## Trypanosoma cruzi Putative retrotransposon hot spot (RHS) protein (C4B63_164g21) [A0A2V2UMT8]

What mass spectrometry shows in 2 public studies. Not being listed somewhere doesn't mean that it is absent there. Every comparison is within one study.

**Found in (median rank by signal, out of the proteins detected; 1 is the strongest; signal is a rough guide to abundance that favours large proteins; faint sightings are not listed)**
- cultured cells (Trypanosoma cruzi with Rattus norvegicus) — rank 190 of 3100 (1 study)
- cultured cells — rank 770 of 3200 (1 study)
- trypomastigotes — rank 1500 of 2300 (1 study)

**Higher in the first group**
- metacyclic trypomastigotes vs epimastigotes [Trypanosoma cruzi Sylvio X10 metacyclic trypomastigotes purified from culture vs Trypanosoma cruzi Sylvio X10 epimastigotes from axenic culture]: 2.4x (n=4)
- amastigotes vs epimastigotes [Trypanosoma cruzi Sylvio X10 amastigotes purified from infected H9-C2 cardiomyocyte cultures vs Trypanosoma cruzi Sylvio X10 epimastigotes from axenic culture]: 8.5x (n=4)
- cell-derived trypomastigotes vs epimastigotes [Trypanosoma cruzi Sylvio X10 cell culture-derived trypomastigotes from infected H9-C2 cardiomyocyte cultures vs Trypanosoma cruzi Sylvio X10 epimastigotes from axenic culture]: 3.7x (n=4)